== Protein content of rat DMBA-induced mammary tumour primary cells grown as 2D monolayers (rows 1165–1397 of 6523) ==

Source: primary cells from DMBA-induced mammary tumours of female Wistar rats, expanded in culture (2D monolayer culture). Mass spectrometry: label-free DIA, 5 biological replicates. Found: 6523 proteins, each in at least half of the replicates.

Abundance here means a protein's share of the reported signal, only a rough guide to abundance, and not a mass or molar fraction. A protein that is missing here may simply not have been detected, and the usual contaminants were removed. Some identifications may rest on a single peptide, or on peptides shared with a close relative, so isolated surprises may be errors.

Gene name,Protein name,Share (ppm)
Bzw1,eIF5-mimic protein 2,140
Fn1,Fibronectin,140
Acy1a,Aminoacylase-1A,140
Pgm3,Phosphoacetylglucosamine mutase,140
Ap2a2,AP-2 complex subunit alpha-2,140
Cpne1,Copine-1,140
Atxn10,Ataxin-10,140
Emb,Embigin,140
Srrm2,Serine/arginine repetitive matrix 2,140
Lsm3,U6 snRNA-associated Sm-like protein LSm3,140
Flii,"FLII, actin remodeling protein",140
Sacm1l,Phosphatidylinositol-3-phosphatase SAC1,140
Get3,ATPase Get3,140
Parp3,"Poly (ADP-ribose) polymerase family, member 3",140
Nans,N-acetylneuraminate synthase,140
Riok3,Serine/threonine-protein kinase RIO3,140
Thbd,Thrombomodulin,140
Mix23,Protein MIX23,140
Srsf7,Serine and arginine rich splicing factor 7,140
Ano6,Anoctamin,140
Dpm1,Dolichol-phosphate mannosyltransferase subunit 1,140
Sec11a,Signal peptidase complex catalytic subunit SEC11A,140
Sh3gl2/Sh3gl1,Endophilin-A1,140
ENSRNOG00000065953,60S ribosomal protein L21,140
Eif3c,Eukaryotic translation initiation factor 3 subunit C,140
Mxra7,Matrix remodeling associated 7,140
Mrps36,Mitochondrial ribosomal protein S36,140
P56571,"ES1 protein homolog, mitochondrial",140
Minpp1,Multiple inositol polyphosphate phosphatase 1,140
Ada,Adenosine deaminase,140
Dnpep,Aspartyl aminopeptidase,140
Lrrc40,Leucine rich repeat containing 40,140
Edf1,Endothelial differentiation-related factor 1,140
Mvd,Diphosphomevalonate decarboxylase,140
Eif2b2,Translation initiation factor eIF2B subunit beta,140
Vps37a,VPS37A subunit of ESCRT-I,140
Cstf2,"Cleavage stimulation factor, 3' pre-RNA subunit 2",140
Irgm,Immunity-related GTPase family M protein,140
Emd,Emerin,140
Gbp6,Guanylate binding protein family member 6,140
Immt,MICOS complex subunit Mic60,140
Mcm5,DNA replication licensing factor MCM5,140
Fkbp4,Peptidyl-prolyl cis-trans isomerase FKBP4,140
Sh3glb1,Endophilin-B1,140
Pdlim7,PDZ and LIM domain protein 7,140
Ctnna1,Catenin alpha 1,140
Arpc2,Actin-related protein 2/3 complex subunit 2,140
Arl8a,ADP-ribosylation factor like GTPase 8A,140
Sccpdh,Saccharopine dehydrogenase-like oxidoreductase,140
Slc7a5,Large neutral amino acids transporter small subunit 1,140
Srrt,Arsenite-resistance protein 2,130
Caprin1,Caprin-1,130
Hacd3,Very-long-chain (3R)-3-hydroxyacyl-CoA dehydratase,130
Gsr,Glutathione reductase,130
Rnpep,Aminopeptidase B,130
Rab29,Ras-related protein Rab-7L1,130
Tmem258b,Transmembrane protein 258,130
Gmfb,Glia maturation factor beta,130
Erlin1,Erlin,130
Sec24d,"SEC24 homolog D, COPII coat complex component",130
Enah,"ENAH, actin regulator",130
Nptn,Neuroplastin,130
Ubtf,Nucleolar transcription factor 1,130
Tomm22,Mitochondrial import receptor subunit TOM22 homolog,130
LOC108348617,Protein transport protein Sec61 subunit gamma,130
Lsm4,U6 snRNA-associated Sm-like protein LSm4,130
Tpp1,Tripeptidyl-peptidase 1,130
Chchd3,Coiled-coil-helix-coiled-coil-helix domain containing 3,130
Rap1gds1,Rap1 GTPase-GDP dissociation stimulator 1,130
Tmco1,Calcium load-activated calcium channel,130
Snrpa,U1 small nuclear ribonucleoprotein A,130
Tax1bp3,Tax1-binding protein 3,130
Pbxip1,Pre-B-cell leukemia transcription factor-interacting protein 1,130
RGD1562178,"Adenylate kinase 2, mitochondrial",130
Fkbp8,Peptidyl-prolyl cis-trans isomerase FKBP8,130
Fam210a,Protein FAM210A,130
Pitpna,Phosphatidylinositol transfer protein alpha isoform,130
Glrx5,Glutaredoxin 5,130
Pfdn5,Prefoldin subunit 5,130
Dnajc3,DnaJ homolog subfamily C member 3,130
Ttll12,Tubulin tyrosine ligase like 12,130
Snrpn/Snrpb,Small nuclear ribonucleoprotein-associated protein N,130
Psmc4,26S proteasome regulatory subunit 6B,130
Add1,Alpha-adducin,130
Pbdc1,Polysaccharide biosynthesis domain containing 1,130
Hexb,Beta-hexosaminidase subunit beta,130
Tpp2,Tripeptidyl-peptidase 2,130
Naa50,"N(alpha)-acetyltransferase 50, NatE catalytic subunit",130
Golga5,Golgin subfamily A member 5,130
Dag1,Dystroglycan 1,130
Gfus,GDP-L-fucose synthase,130
Adk,Adenosine kinase,130
Myo1c,Unconventional myosin-Ic,130
Stx12,Syntaxin-12,130
Ubap2,Ubiquitin-associated protein 2,130
Atp6v1b2,"V-type proton ATPase subunit B, brain isoform",130
Cpsf6,Cleavage and polyadenylation specificity factor subunit 6,130
Poglut3,Protein O-glucosyltransferase 3,130
Adpgk,ADP-dependent glucokinase,130
Tor1aip2/Tor1aip1,Torsin-1A-interacting protein 2,130
Ndufab1,Acyl carrier protein,130
Impact,Protein IMPACT,130
Iars1,isoleucine--tRNA ligase,130
Cars1,cysteine--tRNA ligase,130
Lnpk,Endoplasmic reticulum junction formation protein lunapark,130
Timm9,Mitochondrial import inner membrane translocase subunit Tim9,130
Itga5,Integrin subunit alpha 5,130
Slc7a6os,Probable RNA polymerase II nuclear localization protein SLC7A6OS,130
Trip13,Pachytene checkpoint protein 2 homolog,130
Ifi47,Interferon gamma inducible protein 47,130
Slc16a1,Monocarboxylate transporter 1,130
Hexa,Beta-hexosaminidase subunit alpha,130
Cmpk1,UMP-CMP kinase,130
Phb2,Prohibitin-2,130
Twf1,Twinfilin-1,130
Pfdn6,Prefoldin subunit 6,130
Smc3,Structural maintenance of chromosomes protein 3,130
Plcd1,"1-phosphatidylinositol 4,5-bisphosphate phosphodiesterase delta-1",130
Mat2b,Methionine adenosyltransferase 2 subunit beta,130
Rbm39,RNA binding motif protein 39,130
Uba2,SUMO-activating enzyme subunit 2,130
Mtdh,Protein LYRIC,130
Cluh,Clustered mitochondria protein homolog,130
Arpc1b,Actin-related protein 2/3 complex subunit 1B,130
Igf2bp1,Insulin-like growth factor 2 mRNA-binding protein 1,130
Api5,Apoptosis inhibitor 5,130
Pin1,"Peptidylprolyl cis/trans isomerase, NIMA-interacting 1",130
Nucks1,Nuclear ubiquitous casein and cyclin-dependent kinase substrate 1,130
Plaa,Phospholipase A-2-activating protein,130
Tmed5,Transmembrane emp24 domain-containing protein 5,130
Tnc,Tenascin C,130
Stmn2,Stathmin-2,130
Qars1,Glutamine--tRNA ligase,130
Dhcr7,7-dehydrocholesterol reductase,130
Idh3g,"Isocitrate dehydrogenase [NAD] subunit gamma 1, mitochondrial",130
Jph2,Junctophilin-2,130
Gba,Glucosylceramidase,130
Nucb2,Nucleobindin-2,130
Pin4,Peptidyl-prolyl cis-trans isomerase,130
H1f2,"H1.2 linker histone, cluster member",120
Ube2k,E2 ubiquitin-conjugating enzyme,120
Ubqln4,Ubiquilin 4,120
Nudt21,Cleavage and polyadenylation specificity factor subunit 5,120
Cyfip1,Cytoplasmic FMR1-interacting protein,120
Rab5b,"RAB5B, member RAS oncogene family",120
Uqcrb,Cytochrome b-c1 complex subunit 7,120
Atp5pf,"ATP synthase peripheral stalk subunit F6, mitochondrial",120
Mtor,Serine/threonine-protein kinase mTOR,120
Ptpn1,Tyrosine-protein phosphatase non-receptor type 1,120
Plbd2,Putative phospholipase B-like 2,120
Ago2,Protein argonaute-2,120
Adi1,Acireductone dioxygenase,120
Hmgcs1,"Hydroxymethylglutaryl-CoA synthase, cytoplasmic",120
Ssbp1,"Single-stranded DNA-binding protein, mitochondrial",120
Osbp,Oxysterol-binding protein,120
Eif3h,Eukaryotic translation initiation factor 3 subunit H,120
Fxn,"Frataxin, mitochondrial",120
Ltn1,E3 ubiquitin-protein ligase listerin,120
Napa,Alpha-soluble NSF attachment protein,120
Slk,STE20-like serine/threonine-protein kinase,120
Prkcd,Protein kinase C delta type,120
Herc4,Probable E3 ubiquitin-protein ligase HERC4,120
Tln2,Talin 2,120
Uhrf2,E3 ubiquitin-protein ligase UHRF,120
Dcun1d1,DCN1-like protein,120
Pon2,Serum paraoxonase/arylesterase 2,120
Bpnt1,"3'(2'),5'-bisphosphate nucleotidase 1",120
Maged1,Melanoma-associated antigen D1,120
Abcf1,ATP-binding cassette sub-family F member 1,120
Ldhb,L-lactate dehydrogenase B chain,120
Myof,Myoferlin,120
Faf1,FAS-associated factor 1,120
Arl3,ADP-ribosylation factor-like protein 3,120
Emc7,ER membrane protein complex subunit 7,120
Hdgfl2/Hdgfl3,Hepatoma-derived growth factor-related protein 2,120
Prpf4,Pre-mRNA processing factor 4,120
Larp1,"La ribonucleoprotein 1, translational regulator",120
Stx7,Syntaxin-7,120
Gtf2i,General transcription factor II-I,120
Cltb,Clathrin light chain B,120
Ncstn,Nicastrin,120
Ctnnd1,Catenin delta 1,120
Vps29,Vacuolar protein sorting-associated protein 29,120
Mogs,Mannosyl-oligosaccharide glucosidase,120
Ipo4,Importin 4,120
Rock2,Rho-associated protein kinase 2,120
Akap2,A-kinase anchor protein 2,120
Tbcb,Tubulin folding cofactor B,120
Ppp1r14b,Protein phosphatase 1 regulatory subunit 14B,120
Marcksl1,MARCKS-related protein,120
Atp6v0d1,ATPase H+ transporting V0 subunit D1,120
Clint1,Clathrin interactor 1,120
Mtx2,Metaxin 2,120
Ptk7,Protein tyrosine kinase 7,120
Babam1,BRISC and BRCA1-A complex member 1,120
Cops4,COP9 signalosome complex subunit 4,120
Gorasp2,Golgi reassembly-stacking protein 2,120
Ostf1,Osteoclast-stimulating factor 1,120
Drg1,Developmentally regulated GTP binding protein 1,120
Sarnp,SAP domain-containing ribonucleoprotein,120
Pak1,Serine/threonine-protein kinase PAK 1,120
Pdcd6,Programmed cell death protein 6,120
Vamp8,Vesicle-associated membrane protein 8,120
Zmpste24,CAAX prenyl protease,120
Srp19,Signal recognition particle 19 kDa protein,120
Epdr1,Mammalian ependymin-related protein 1,120
Aldh1l2,10-formyltetrahydrofolate dehydrogenase,120
Hcfc1,Host cell factor 1,120
Rbx1,cullin-RING-type E3 NEDD8 transferase,120
Pak4,P21 (RAC1) activated kinase 4,120
Acot9,Acyl-CoA thioesterase 9,120
M6pr,Cation-dependent mannose-6-phosphate receptor,120
Clic2,Chloride intracellular channel protein 2,120
Clk2,Secretory carrier-associated membrane protein,120
Alad,Delta-aminolevulinic acid dehydratase,120
Ube2r2,Ubiquitin-conjugating enzyme E2R 2,120
Tpmt,Thiopurine S-methyltransferase,120
Mdp1,Magnesium-dependent phosphatase 1,120
Hmox1,Heme oxygenase 1,120
Hspb8,Heat shock protein beta-8,120
Nt5dc2,5'-nucleotidase domain-containing protein 2,120
Rabggta,Geranylgeranyl transferase type-2 subunit alpha,120
Atxn2l,Ataxin 2-like,110
Sgcd,"Sarcoglycan, delta",110
Galm,Galactose mutarotase,110
Diaph1,Protein diaphanous homolog 1,110
Crkl,Crk-like protein,110
Wfs1,Wolframin ER transmembrane glycoprotein,110
Jpt1,Jupiter microtubule associated homolog 1,110
Ndufb1,NADH dehydrogenase [ubiquinone] 1 beta subcomplex subunit 1,110
Tpd52,Tumor protein D52,110
Ccdc22,Coiled-coil domain-containing protein 22,110
Tnks1bp1,Tankyrase 1 binding protein 1,110